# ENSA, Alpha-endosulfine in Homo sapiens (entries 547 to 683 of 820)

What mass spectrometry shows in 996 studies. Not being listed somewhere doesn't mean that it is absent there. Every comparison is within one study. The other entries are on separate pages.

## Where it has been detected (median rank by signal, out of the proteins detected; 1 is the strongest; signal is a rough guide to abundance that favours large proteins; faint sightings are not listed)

- ABC-1 cells [rank 2200 of 3300 (1 study)]
- HFFF-TERT fibroblasts (Homo sapiens with human cytomegalovirus) [rank 2900 of 5800 (1 study)]
- ECRF24 cells [rank 2200 of 3300 (1 study)]
- iPSC-derived neural cells [rank 3500 of 8300 (1 study)]
- valve interstitial cells [rank 3400 of 7600 (1 study)]
- OMM2.3 cells [rank 2300 of 3300 (1 study)]
- OV81.2 cells [rank 3300 of 7200 (1 study)]
- cerebellum [rank 2500 of 3900 (1 study)]
- ovarian clear cell carcinoma cells [rank 3200 of 6100 (1 study)]
- C-28/I2 cells [rank 2600 of 3800 (1 study)]
- peripheral blood leukemia cells [rank 3100 of 5700 (2 studies, 3100 to 3200)]
- intestinal organoid monolayers (Homo sapiens with microbial community) [rank 3300 of 6300 (1 study)]
- KYSE-270 cells [rank 3800 of 8300 (1 study)]
- PEO1 cells [rank 3400 of 6300 (1 study)]
- temporal lobe [rank 2600 of 3800 (1 study)]
- urothelial tumoroids [rank 2700 of 3800 (1 study)]
- PSN1 cells [rank 4100 of 8900 (1 study)]
- fibroblasts (Homo sapiens with human cytomegalovirus) [rank 3500 of 6600 (1 study)]
- EA.hy926 cells [rank 3900 of 7900 (2 studies, 2000 to 5700)]
- DKFZ-BT66 cells [rank 3300 of 5700 (1 study)]
- pericytes [rank 3600 of 6500 (1 study)]
- LM2 cells [rank 3800 of 7400 (1 study)]
- GP2d cells [rank 3500 of 6200 (1 study)]
- iPSC-derived cardiac cells [rank 3700 of 6800 (1 study)]
- medulloblastoma tumor [rank 4100 of 8300 (1 study)]
- pancreatic islets [rank 3100 of 4700 (3 studies, 610 to 3600)]
- vertebra [rank 3400 of 5700 (1 study)]
- iPSC-derived astrocytes [rank 3600 of 6100 (2 studies, 2700 to 4500)]
- DKFZ-BT40 cells [rank 3500 of 5600 (1 study)]
- ovarian carcinoma [rank 3100 of 4400 (1 study)]
- blastocyst [rank 3600 of 5800 (1 study)]
- HFF-1 cells (Homo sapiens with Human betaherpesvirus 5) [rank 3400 of 5100 (1 study)]
- Huh7 cells (Homo sapiens with SARS coronavirus) [rank 3800 of 6500 (1 study)]
- SNU-423 cells [rank 3900 of 6600 (1 study)]
- metastatic pancreatic ductal adenocarcinoma tumor [rank 4100 of 7000 (1 study)]
- IMR-90 cells [rank 4500 of 8500 (1 study)]
- iPSC-derived endothelial cells [rank 4100 of 6700 (1 study)]
- placenta barrier model [rank 4200 of 7000 (1 study)]
- iPSC-derived neuronal cells [rank 4400 of 7600 (1 study)]
- exocrine pancreas parenchyma [rank 3900 of 5900 (1 study)]
- SW1463 cells [rank 4700 of 8600 (1 study)]
- KM12 cells [rank 4200 of 6700 (1 study)]
- organotypic epidermis [rank 4300 of 6700 (1 study)]
- SU.86.86 cells [rank 4600 of 7900 (1 study)]
- cancer-associated fibroblasts [rank 4300 of 6700 (2 studies, 4100 to 4500)]
- liver spheroids [rank 4000 of 5900 (1 study)]
- HCCLM3 cells [rank 4000 of 5800 (1 study)]
- cervical squamous cell carcinoma cells [rank 4200 of 6300 (1 study)]
- mammary xenograft tumor (Homo sapiens with Mus musculus) [rank 4800 of 8100 (1 study)]
- Hep3B2.1-7 cells [rank 4400 of 6600 (1 study)]
- hepatic stellate cells [rank 4400 of 6400 (1 study)]
- cardiac organoids [rank 4400 of 6600 (1 study)]
- OV231 cells [rank 4800 of 7200 (1 study)]
- MEL202 R625G-DEG cells [rank 5400 of 7900 (1 study)]

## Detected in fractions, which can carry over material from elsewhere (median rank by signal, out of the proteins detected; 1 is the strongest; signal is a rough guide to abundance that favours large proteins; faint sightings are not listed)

- MDA-MB-231 cells, perchloric acid-soluble fraction [rank 13 of 540 (1 study)]
- UL3 cells, acid-soluble proteins [rank 12 of 340 (1 study)]
- caudate nucleus, extracellular vesicles [rank 110 of 840 (1 study)]
- THP-1 macrophages, culture medium [rank 83 of 430 (1 study)]
- hippocampus, lysis buffer extract [rank 280 of 4300 (1 study)]
- hippocampus, extracellular vesicles [rank 160 of 870 (1 study)]
- prefrontal cortex, extracellular vesicles [rank 170 of 820 (1 study)]
- naive pluripotent stem cells, chromatin [rank 450 of 5600 (1 study)]
- MDA-MB-231 cells, cytosol [rank 450 of 4200 (1 study)]
- MDS-L cells, nucleus [rank 350 of 2400 (1 study)]
- HD-MB03 cells, nucleus [rank 440 of 2200 (1 study)]
- hippocampus, RIPA buffer extract [rank 640 of 4200 (1 study)]
- HEK293 cells, culture medium [rank 510 of 2500 (1 study)]
- MIA PaCa-2 cells, soluble fraction [rank 460 of 2000 (1 study)]
- U937 cells, culture medium [rank 530 of 2100 (1 study)]
- fibroblasts, cytosol [rank 950 of 6100 (1 study)]
- SW480 cells, culture medium [rank 890 of 5100 (1 study)]
- fibroblasts, cytosol (Homo sapiens with Murine respirovirus) [rank 1000 of 5900 (1 study)]
- 3D bone model, culture medium [rank 630 of 2300 (1 study)]
- HEK293 cells, cytosol [rank 790 of 3500 (1 study)]
- HEK293 cells, nucleoplasm [rank 920 of 4000 (1 study)]
- colorectal cancer cell lines, culture medium [rank 950 of 4100 (1 study)]
- pancreatic ductal adenocarcinoma cells, secretome [rank 850 of 3100 (1 study)]
- IMR-5 cells, plasma membrane [rank 1100 of 4500 (1 study)]
- angular gyrus, sarkosyl-insoluble fraction [rank 1100 of 4000 (1 study)]
- lung cancer cell lines, culture medium [rank 1200 of 4100 (1 study)]
- HEK293T cells, extracellular vesicles [rank 1200 of 4200 (1 study)]
- retina, lysis buffer extract [rank 1300 of 4400 (1 study)]
- HEK293F cells, cytoplasm [rank 1500 of 5700 (1 study)]
- LS1034 cells, culture medium [rank 1700 of 5700 (1 study)]
- engineered vascular tissue, soluble extract [rank 2100 of 8100 (1 study)]

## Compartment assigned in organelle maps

- cytosol [U2OS cells, NCI-H1975 cells, Flp-In 293 cells, HEK293 cells, SGBS adipocytes, THP-1 cells, A549 cells]

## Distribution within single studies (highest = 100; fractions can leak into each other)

- haematopoietic and lymphoid cancer cell lines 100, prostate cancer cell lines 34, stomach cancer cell lines 33, autonomic ganglia cancer cell lines 31, down to thyroid cancer cells 11
- LCC2 cells 100, MCF7 cells 90, HCC1187 cells 90, SK-BR-3 cells 75, down to HCC1937 cells 48
- T47D cells 100, MCF7 cells 84, HCC1419 cells 84, HCC1143 cells 75, down to SUM149PT cells 46
- induced pluripotent stem cells 100, embryoid bodies 94, foreskin fibroblasts 56
- embryoid bodies 100, embryonic stem cells 100, foreskin fibroblasts 56
- OCI-AML3 cells 100, SKM-1 cells 93, PL-21 cells 83, SET-2 cells 80, down to HL-60 cells 21
- A375 cells 100, SH-4 cells 92, SK-MEL-1 cells 66, SK-MEL-3 cells 49, down to RPMI-7951 cells 35
- COR-L24 cells 100, TT cells 71, KYSE-270 cells 20, SU.86.86 cells 11
- HEK293T cells 100, U2OS cells 49, HCT116 cells 41, RPE1 cells 38
- Hep3B cells 100, PH5CH hepatocytes 78, HLF cells 78, HuH-1 cells 63, down to SNU-387 cells 19
- LPS141 cells 100, MCF7 cells 87, K562 cells 75, NCI-H1975 cells 55, down to SK-MEL-2 cells 20
- colorectal cancer cell lines culture medium 100, lung cancer cell lines culture medium 78, pancreatic cancer cell lines culture medium 57, cancer-associated fibroblasts culture medium 53
- MIA PaCa-2 cells 100, Panc 10.05 cells 76, AsPC-1 cells 72, PANC-1 cells 68, down to HPAC cells 36
- Hep3B cells 100, PH5CH cells 78, HLF cells 78, HuH-1 cells 63, down to SNU-387 cells 18
- KURAMOCHI cells 100, A2780 cells 81, CaOV3 cells 74, IGROV1 cells 59, down to SK-OV-3 cells 41

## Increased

- gemcitabine (20 nM, 24 h) vs untreated, in human A375 melanoma cells: 2.1-fold (n=3)
- gemcitabine plus JNK-IN-8 vs gemcitabine alone, in human A375 melanoma cells: 2-fold (n=3)
- vemurafenib (24 h) vs untreated, in human A375 melanoma cells: 2.3-fold (n=3)
- PRDX6 knockdown vs control siRNA, both with 4 Gy ionizing radiation, in human A549 lung carcinoma cells: quantified only in PRDX6 KD + radiation (n=3)
- triple-negative breast tumor vs matched adjacent non-tumor tissue, in surgically resected breast tissue from patients with triple-negative breast cancer: 1.9-fold (n=9)
- SARS-CoV-2 infection (24 h) vs mock, in human Calu-3 cells: 1.4-fold (n=3)
- day 43 vs day 0 of differentiation, in human cerebral organoids derived from stem cells: 1.8-fold (n=4)
- day 70 vs day 0 of differentiation, in human cerebral organoids derived from stem cells: 1.9-fold (n=4)
- day 120 vs day 0 of differentiation, in human cerebral organoids derived from stem cells: 1.5-fold (n=4)
- iPSC 201B7 vs parental dermal fibroblasts, in human induced pluripotent stem cells 201B7 vs human dermal fibroblasts HDF1388 in culture: 1.7-fold (n=3)
- day 4 of differentiation vs day 0 iPSCs, in human Ff-I01 iPSCs differentiated into hepatocyte-like cells in 2D culture: 1.8-fold (n=2)
- chronic BRAF-inhibitor resistant vs parental, both DMSO-treated, in human K029A melanoma cells: 1.4-fold (n=3)
- ATP6V1E1 knockdown vs non-targeting control, in lysosomes isolated by Lyso-IP from human K562 CRISPRi cells (total lysosomal extract): 2.5-fold (n=3)
- aortic valve stenosis vs mitral valve regurgitation, in left ventricular myocardial tissue of human adults: 2-fold (n=17)
- lymphocyte-rich hepatocellular carcinoma vs adjacent normal tissue, in formalin-fixed paraffin-embedded liver tissue from patients with hepatocellular carcinoma: 1.7-fold (n=13)
- day 15 of differentiation vs day 0, wild type, in human LUHMES cells differentiated towards neurons in culture: 1.6-fold (n=3)
- M1 polarization (LPS + IFN-gamma) vs M2 polarization (IL-4 + IL-13), in in vitro polarized macrophages derived from blood monocytes of healthy donors: 1.5-fold (n=3)
- P3H1 siRNA vs control siRNA, in human PANC-1 pancreatic cancer cells: 1.8-fold (n=3)
- 48 h after enzymatic dissociation vs undissociated monolayer, in human induced pluripotent stem cell-derived retinal pigment epithelium monolayers: 1.4-fold (n=3)
- differentiation for 10 days vs undifferentiated, wild type, in human SH-SY5Y neuroblastoma cells: 1.6-fold (n=3)

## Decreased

- 6 Gy irradiation (48 h) vs untreated, in PBRM1 knockout cells, in human 1BR3-hTERT immortalized fibroblasts: 1.5-fold (n=2)
- long-term zinc treatment vs untreated, in human 22Rv1 prostate cancer cells: 1.6-fold (n=3)
- CR-1-31-B (10 nM, 36 h) vs DMSO, in human A375 melanoma cells: 1.5-fold (n=4)
- EBV infection (4 days) vs uninfected, in primary B cells isolated from human peripheral blood and cultured: 1.3-fold (n=3)
- EBV infection (28 days) vs uninfected, in primary B cells isolated from human peripheral blood and cultured: 1.3-fold (n=3)
- prototypic OROV BeAn infection vs mock, in brain organoids derived from human induced pluripotent stem cells: 2-fold (n=3)
- cortical organoids (IDMA medium) vs undifferentiated iPSCs, in 10-week cortical organoids differentiated from human induced pluripotent stem cells vs human induced pluripotent stem cells (UCLiOO017-A-1 line): 2.6-fold (n=3)
- cortical organoids (BrainPhys medium) vs undifferentiated iPSCs, in 10-week cortical organoids differentiated from human induced pluripotent stem cells vs human induced pluripotent stem cells (UCLiOO017-A-1 line): 7-fold (n=3)
- active eosinophilic esophagitis vs controls without active disease, in esophageal biopsies from people: 1.7-fold (n=15)
- HSV-1 infection 72 h vs 0 h, in human gingival fibroblasts cultured in vitro: 1.6-fold (n=3)
- ATP5MG-tFT expression vs no fusion protein, in human HEK293 Flp-In T-REx cells: 1.8-fold (n=4)
- cPDS vs untreated, in human HEK293T cells: 1.6-fold (n=5)
- MG132 vs DMSO in cysteine-free medium, in human HEK293T cells: 1.6-fold (n=4)
- day 12 of hepatogenic differentiation vs day 0 undifferentiated, in human induced pluripotent stem cells undergoing hepatogenic differentiation: 1.7-fold (n=4)
- serum-free substitute vs fetal bovine serum at seeding, 3 weeks culture, in 3D spheroids of primary human hepatocytes: 1.8-fold (n=4)
- simvastatin (25 µM, 48 h) vs vehicle control, in human HepG2 cells: 3.8-fold (n=3, technical repeats)